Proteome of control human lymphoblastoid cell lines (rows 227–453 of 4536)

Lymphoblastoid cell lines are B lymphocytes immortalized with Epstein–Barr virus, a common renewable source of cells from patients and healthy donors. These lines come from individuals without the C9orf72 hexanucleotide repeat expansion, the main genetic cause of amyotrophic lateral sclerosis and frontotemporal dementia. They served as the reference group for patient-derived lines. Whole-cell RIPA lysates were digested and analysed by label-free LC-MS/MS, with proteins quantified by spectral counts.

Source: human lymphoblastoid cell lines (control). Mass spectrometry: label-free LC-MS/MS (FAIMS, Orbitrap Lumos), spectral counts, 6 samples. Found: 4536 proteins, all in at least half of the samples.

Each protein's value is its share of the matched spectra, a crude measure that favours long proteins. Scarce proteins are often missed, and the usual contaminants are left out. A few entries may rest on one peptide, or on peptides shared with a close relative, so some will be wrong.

rank	gene name	accession	protein name	amount (%)
227	GTF2I	P78347	General transcription factor II-I	0.072
228	LARS1	Q9P2J5	Leucine--tRNA ligase, cytoplasmic	0.072
229	SMC2	O95347	Structural maintenance of chromosomes protein 2	0.071
230	HK2	P52789	Hexokinase-2	0.071
231	PDCD6IP	Q8WUM4	Programmed cell death 6-interacting protein	0.071
232	RAD50	Q92878	DNA repair protein RAD50	0.071
233	DNM1L	O00429	Dynamin-1-like protein	0.071
234	NPM1	P06748	Nucleophosmin	0.071
235	GARS1	P41250	Glycine--tRNA ligase	0.071
236	RRM1	P23921	Ribonucleoside-diphosphate reductase large subunit	0.071
237	IMPDH2	P12268	Inosine-5'-monophosphate dehydrogenase 2	0.071
238	AP2A1	O95782	AP-2 complex subunit alpha-1	0.071
239	MARS1	P56192	Methionine--tRNA ligase, cytoplasmic	0.071
240	MDH2	P40926	Malate dehydrogenase, mitochondrial	0.071
241	WARS1	P23381	Tryptophan--tRNA ligase, cytoplasmic	0.071
242	DCTN1	Q14203	Dynactin subunit 1	0.071
243	HARS1	P12081	Histidine--tRNA ligase, cytoplasmic	0.07
244	CNDP2	Q96KP4	Cytosolic non-specific dipeptidase	0.07
245	RPN2	P04844	Dolichyl-diphosphooligosaccharide--protein glycosyltransferase subunit 2	0.07
246	ARPC2	O15144	Actin-related protein 2/3 complex subunit 2	0.07
247	THRAP3	Q9Y2W1	Thyroid hormone receptor-associated protein 3	0.07
248	PFKP	Q01813	ATP-dependent 6-phosphofructokinase, platelet type	0.069
249	PGD	P52209	6-phosphogluconate dehydrogenase, decarboxylating	0.069
250	RPL4	P36578	Large ribosomal subunit protein uL4	0.069
251	LRBA	P50851	Lipopolysaccharide-responsive and beige-like anchor protein	0.069
252	FLII	Q13045	Protein flightless-1 homolog	0.069
253	COPB2	P35606	Coatomer subunit beta'	0.069
254	USO1	O60763	General vesicular transport factor p115	0.069
255	DOCK8	Q8NF50	Dedicator of cytokinesis protein 8	0.069
256	EHD1	Q9H4M9	EH domain-containing protein 1	0.069
257	MTDH	Q86UE4	Protein LYRIC	0.069
258	IDH2	P48735	Isocitrate dehydrogenase [NADP], mitochondrial	0.069
259	NNT	Q13423	NAD(P) transhydrogenase, mitochondrial	0.069
260	TPI1	P60174	Triosephosphate isomerase	0.069
261	SF3B3	Q15393	Splicing factor 3B subunit 3	0.068
262	RPL3	P39023	Large ribosomal subunit protein uL3	0.068
263	DDX39B	Q13838	Spliceosome RNA helicase DDX39B	0.068
264	OGDH	Q02218	2-oxoglutarate dehydrogenase complex component E1	0.068
265	AP1B1	Q10567	AP-1 complex subunit beta-1	0.068
266	DDX5	P17844	Probable ATP-dependent RNA helicase DDX5	0.068
267	PFAS	O15067	Phosphoribosylformylglycinamidine synthase	0.068
268	ARCN1	P48444	Coatomer subunit delta	0.067
269	SMARCA5	O60264	SWI/SNF-related matrix-associated actin-dependent regulator of chromatin subfamily A member 5	0.067
270	QARS1	P47897	Glutamine--tRNA ligase	0.067
271	EIF4B	P23588	Eukaryotic translation initiation factor 4B	0.067
272	NAA15	Q9BXJ9	N-alpha-acetyltransferase 15, NatA auxiliary subunit	0.067
273	NAMPT	P43490	Nicotinamide phosphoribosyltransferase	0.067
274	LTA4H	P09960	Leukotriene A-4 hydrolase	0.067
275	DDX21	Q9NR30	Nucleolar RNA helicase 2	0.066
276	PPP2R1A	P30153	Serine/threonine-protein phosphatase 2A 65 kDa regulatory subunit A alpha isoform	0.066
277	NASP	P49321	Nuclear autoantigenic sperm protein	0.066
278	GFPT1	Q06210	Glutamine--fructose-6-phosphate aminotransferase [isomerizing] 1	0.066
279	PCBP1	Q15365	Poly(rC)-binding protein 1	0.066
280	PDIA6	Q15084	Protein disulfide-isomerase A6	0.066
281	MSH6	P52701	DNA mismatch repair protein Msh6	0.066
282	ALDH18A1	P54886	Delta-1-pyrroline-5-carboxylate synthase	0.065
283	STK4	Q13043	Serine/threonine-protein kinase 4	0.065
284	YWHAZ	P63104	14-3-3 protein zeta/delta	0.065
285	ABCF1	Q8NE71	ATP-binding cassette sub-family F member 1	0.065
286	NUP214	P35658	Nuclear pore complex protein Nup214	0.065
287	DPP3	Q9NY33	Dipeptidyl peptidase 3	0.064
288	NUP205	Q92621	Nuclear pore complex protein Nup205	0.064
289	HMGB1	P09429	High mobility group protein B1	0.064
290	SMARCC1	Q92922	SWI/SNF complex subunit SMARCC1	0.064
291	RPL11	P62913	Large ribosomal subunit protein uL5	0.064
292	USP14	P54578	Ubiquitin carboxyl-terminal hydrolase 14	0.064
293	PRDX1	Q06830	Peroxiredoxin-1	0.064
294	MCM5	P33992	DNA replication licensing factor MCM5	0.063
295	RAN	P62826	GTP-binding nuclear protein Ran	0.063
296	PSIP1	O75475	PC4 and SFRS1-interacting protein	0.063
297	GBF1	Q92538	Golgi-specific brefeldin A-resistance guanine nucleotide exchange factor 1	0.063
298	NONO	Q15233	Non-POU domain-containing octamer-binding protein	0.063
299	PSMC5	P62195	26S proteasome regulatory subunit 8	0.063
300	ACTR3	P61158	Actin-related protein 3	0.063
301	CTPS1	P17812	CTP synthase 1	0.063
302	GOT1	P17174	Aspartate aminotransferase, cytoplasmic	0.063
303	RUVBL2	Q9Y230	RuvB-like 2	0.063
304	SSB	P05455	Lupus La protein	0.063
305	ARHGEF2	Q92974	Rho guanine nucleotide exchange factor 2	0.063
306	PTBP1	P26599	Polypyrimidine tract-binding protein 1	0.063
307	VPS35	Q96QK1	Vacuolar protein sorting-associated protein 35	0.063
308	PHB1	P35232	Prohibitin 1	0.063
309	SART3	Q15020	Spliceosome associated factor 3, U4/U6 recycling protein	0.063
310	RPA1	P27694	Replication protein A 70 kDa DNA-binding subunit	0.062
311	AP2B1	P63010	AP-2 complex subunit beta	0.062
312	TRAP1	Q12931	Heat shock protein 75 kDa, mitochondrial	0.062
313	HCLS1	P14317	Hematopoietic lineage cell-specific protein	0.062
314	EIF2S2	P20042	Eukaryotic translation initiation factor 2 subunit 2	0.062
315	GLUD1	P00367	Glutamate dehydrogenase 1, mitochondrial	0.062
316	FH	P07954	Fumarate hydratase, mitochondrial	0.062
317	NUP153	P49790	Nuclear pore complex protein Nup153	0.062
318	LARP1	Q6PKG0	La-related protein 1	0.061
319	ATXN2L	Q8WWM7	Ataxin-2-like protein	0.061
320	SRRT	Q9BXP5	Serrate RNA effector molecule homolog	0.061
321	LRRFIP1	Q32MZ4	Leucine-rich repeat flightless-interacting protein 1	0.061
322	DARS1	P14868	Aspartate--tRNA ligase, cytoplasmic	0.061
323	RASAL3	Q86YV0	RAS protein activator like-3	0.061
324	RPS3A	P61247	Small ribosomal subunit protein eS1	0.061
325	PSME1	Q06323	Proteasome activator complex subunit 1	0.061
326	PAICS	P22234	Bifunctional phosphoribosylaminoimidazole carboxylase/phosphoribosylaminoimidazole succinocarboxamide synthetase	0.061
327	CCAR2	Q8N163	Cell cycle and apoptosis regulator protein 2	0.061
328	CSK	P41240	Tyrosine-protein kinase CSK	0.061
329	SMCHD1	A6NHR9	Structural maintenance of chromosomes flexible hinge domain-containing protein 1	0.061
330	PRPF6	O94906	Pre-mRNA-processing factor 6	0.061
331	FAM120A	Q9NZB2	Constitutive coactivator of PPAR-gamma-like protein 1	0.061
332	CNOT1	A5YKK6	CCR4-NOT transcription complex subunit 1	0.061
333	ELMO1	Q92556	Engulfment and cell motility protein 1	0.061
334	CSDE1	O75534	Cold shock domain-containing protein E1	0.06
335	PFKL	P17858	ATP-dependent 6-phosphofructokinase, liver type	0.06
336	SF3B2	Q13435	Splicing factor 3B subunit 2	0.06
337	MTREX	P42285	Exosome RNA helicase MTR4	0.06
338	RPL6	Q02878	Large ribosomal subunit protein eL6	0.06
339	EIF3L	Q9Y262	Eukaryotic translation initiation factor 3 subunit L	0.06
340	OAS3	Q9Y6K5	2'-5'-oligoadenylate synthase 3	0.06
341	TUBB	P07437	Tubulin beta chain	0.06
342	TALDO1	P37837	Transaldolase	0.06
343	TNPO1	Q92973	Transportin-1	0.06
344	CYFIP2	Q96F07	Cytoplasmic FMR1-interacting protein 2	0.06
345	SRP68	Q9UHB9	Signal recognition particle subunit SRP68	0.06
346	SAMHD1	Q9Y3Z3	Deoxynucleoside triphosphate triphosphohydrolase SAMHD1	0.06
347	CCAR1	Q8IX12	Cell division cycle and apoptosis regulator protein 1	0.059
348	SWAP70	Q9UH65	Switch-associated protein 70	0.059
349	HSD17B4	P51659	Peroxisomal multifunctional enzyme type 2	0.059
350	ARID1A	O14497	AT-rich interactive domain-containing protein 1A	0.059
351	PSMA1	P25786	Proteasome subunit alpha type-1	0.059
352	RPL10A	P62906	Large ribosomal subunit protein uL1	0.059
353	ASCC3	Q8N3C0	Activating signal cointegrator 1 complex subunit 3	0.059
354	EEA1	Q15075	Early endosome antigen 1	0.058
355	AP3B1	O00203	AP-3 complex subunit beta-1	0.058
356	ALDOC	P09972	Fructose-bisphosphate aldolase C	0.058
357	NUP98	P52948	Nuclear pore complex protein Nup98-Nup96	0.058
358	SUPT5H	O00267	Transcription elongation factor SPT5	0.058
359	SEC23B	Q15437	Protein transport protein Sec23B	0.058
360	SARS1	P49591	Serine--tRNA ligase, cytoplasmic	0.058
361	STAT3	P40763	Signal transducer and activator of transcription 3	0.058
362	PHB2	Q99623	Prohibitin-2	0.057
363	ACADVL	P49748	Very long-chain specific acyl-CoA dehydrogenase, mitochondrial	0.057
364	RTCB	Q9Y3I0	RNA-splicing ligase RtcB homolog	0.057
365	FNBP1	Q96RU3	Formin-binding protein 1	0.057
366	ATAD3A	Q9NVI7	ATPase family AAA domain-containing protein 3A	0.057
367	PGM1	P36871	Phosphoglucomutase-1	0.057
368	PSMD11	O00231	26S proteasome non-ATPase regulatory subunit 11	0.057
369	HADHB	P55084	Trifunctional enzyme subunit beta, mitochondrial	0.057
370	OPA1	O60313	Dynamin-like GTPase OPA1, mitochondrial	0.057
371	NUP93	Q8N1F7	Nuclear pore complex protein Nup93	0.057
372	TCERG1	O14776	Transcription elongation regulator 1	0.057
373	SLC25A6	P12236	ADP/ATP translocase 3	0.057
374	SDHA	P31040	Succinate dehydrogenase [ubiquinone] flavoprotein subunit, mitochondrial	0.057
375	OAS2	P29728	2'-5'-oligoadenylate synthase 2	0.057
376	UBAP2L	Q14157	Ubiquitin-associated protein 2-like	0.057
377	SRP72	O76094	Signal recognition particle subunit SRP72	0.057
378	PPA1	Q15181	Inorganic pyrophosphatase	0.056
379	EDC4	Q6P2E9	Enhancer of mRNA-decapping protein 4	0.056
380	SERBP1	PAIRB_HUMAN	Plasminogen activator inhibitor 1 RNA-binding protein	0.056
381	DNAJC7	Q99615	DnaJ homolog subfamily C member 7	0.056
382	MSH2	P43246	DNA mismatch repair protein Msh2	0.056
383	HK1	P19367	Hexokinase-1	0.056
384	MYO18A	Q92614	Unconventional myosin-XVIIIa	0.055
385	RUVBL1	Q9Y265	RuvB-like 1	0.055
386	TRIM25	Q14258	E3 ubiquitin/ISG15 ligase TRIM25	0.055
387	IPO4	Q8TEX9	Importin-4	0.055
388	RPL7	P18124	Large ribosomal subunit protein uL30	0.055
389	SON	P18583	Protein SON	0.055
390	VPS13C	Q709C8	Intermembrane lipid transfer protein VPS13C	0.055
391	VDAC2	P45880	Non-selective voltage-gated ion channel VDAC2	0.055
392	RPL7A	P62424	Large ribosomal subunit protein eL8	0.055
393	NOP2	P46087	28S rRNA (cytosine(4447)-C(5))-methyltransferase	0.055
394	DDX24	Q9GZR7	ATP-dependent RNA helicase DDX24	0.055
395	BAG6	P46379	Large proline-rich protein BAG6	0.055
396	ARHGEF1	Q92888	Rho guanine nucleotide exchange factor 1	0.055
397	PSMD13	Q9UNM6	26S proteasome non-ATPase regulatory subunit 13	0.054
398	ACSL4	O60488	Long-chain-fatty-acid--CoA ligase 4	0.054
399	AFG3L2	Q9Y4W6	Mitochondrial inner membrane m-AAA protease component AFG3L2	0.054
400	PSME2	Q9UL46	Proteasome activator complex subunit 2	0.054
401	FKBP4	Q02790	Peptidyl-prolyl cis-trans isomerase FKBP4	0.054
402	UBA2	Q9UBT2	SUMO-activating enzyme subunit 2	0.054
403	PDLIM1	O00151	PDZ and LIM domain protein 1	0.054
404	ARHGAP17	Q68EM7	Rho GTPase-activating protein 17	0.054
405	ANXA4	P09525	Annexin A4	0.054
406	ATP6V1A	P38606	V-type proton ATPase catalytic subunit A	0.054
407	EIF3D	O15371	Eukaryotic translation initiation factor 3 subunit D	0.054
408	RAB3GAP2	Q9H2M9	Rab3 GTPase-activating protein non-catalytic subunit	0.054
409	TCEA1	P23193	Transcription elongation factor A protein 1	0.054
410	NAPA	P54920	Alpha-soluble NSF attachment protein	0.054
411	CPOX	P36551	Oxygen-dependent coproporphyrinogen-III oxidase, mitochondrial	0.054
412	OXCT1	P55809	Succinyl-CoA:3-ketoacid coenzyme A transferase 1, mitochondrial	0.054
413	TXNDC5	Q8NBS9	Thioredoxin domain-containing protein 5	0.054
414	LNPEP	Q9UIQ6	Leucyl-cystinyl aminopeptidase	0.054
415	DDX46	Q7L014	Probable ATP-dependent RNA helicase DDX46	0.054
416	NUP155	O75694	Nuclear pore complex protein Nup155	0.053
417	TOP1	P11387	DNA topoisomerase 1	0.053
418	HNRNPD	Q14103	Heterogeneous nuclear ribonucleoprotein D0	0.053
419	TPM4	P67936	Tropomyosin alpha-4 chain	0.053
420	ME2	P23368	NAD-dependent malic enzyme, mitochondrial	0.053
421	CPNE3	O75131	Copine-3	0.053
422	SEPTIN7	Q16181	Septin-7	0.053
423	STRAP	Q9Y3F4	Serine-threonine kinase receptor-associated protein	0.053
424	FKBP15	Q5T1M5	FK506-binding protein 15	0.053
425	NSF	P46459	Vesicle-fusing ATPase	0.053
426	HSPA4L	O95757	Heat shock 70 kDa protein 4L	0.053
427	RECQL	P46063	ATP-dependent DNA helicase Q1	0.053
428	CAT	P04040	Catalase	0.052
429	PCK2	Q16822	Phosphoenolpyruvate carboxykinase [GTP], mitochondrial	0.052
430	GSPT1	P15170	Eukaryotic peptide chain release factor GTP-binding subunit ERF3A	0.052
431	NUDC	Q9Y266	Nuclear migration protein nudC	0.052
432	IDE	P14735	Insulin-degrading enzyme	0.052
433	NMT1	P30419	Glycylpeptide N-tetradecanoyltransferase 1	0.052
434	PRMT1	Q99873	Protein arginine N-methyltransferase 1	0.052
435	NAT10	Q9H0A0	RNA cytidine acetyltransferase	0.052
436	HNRNPL	P14866	Heterogeneous nuclear ribonucleoprotein L	0.052
437	TUBA1B	P68363	Tubulin alpha-1B chain	0.052
438	MCCC2	Q9HCC0	Methylcrotonoyl-CoA carboxylase beta chain, mitochondrial	0.052
439	SUPT16H	Q9Y5B9	FACT complex subunit SPT16	0.052
440	EPS15	P42566	Epidermal growth factor receptor substrate 15	0.052
441	ACTR2	P61160	Actin-related protein 2	0.052
442	SH3KBP1	Q96B97	SH3 domain-containing kinase-binding protein 1	0.051
443	PTK2B	Q14289	Protein-tyrosine kinase 2-beta	0.051
444	EIF2S3	P41091	Eukaryotic translation initiation factor 2 subunit 3	0.051
445	CACYBP	Q9HB71	Calcyclin-binding protein	0.051
446	HNRNPF	P52597	Heterogeneous nuclear ribonucleoprotein F	0.051
447	SEC23IP	Q9Y6Y8	SEC23-interacting protein	0.051
448	PLIN3	O60664	Perilipin-3	0.051
449	BASP1	P80723	Brain acid soluble protein 1	0.051
450	SLC25A12	CMC1_HUMAN	Calcium-binding mitochondrial carrier protein Aralar1	0.051
451	DBNL	Q9UJU6	Drebrin-like protein	0.051
452	PDS5B	Q9NTI5	Sister chromatid cohesion protein PDS5 homolog B	0.051
453	FARSB	Q9NSD9	Phenylalanine--tRNA ligase beta subunit	0.051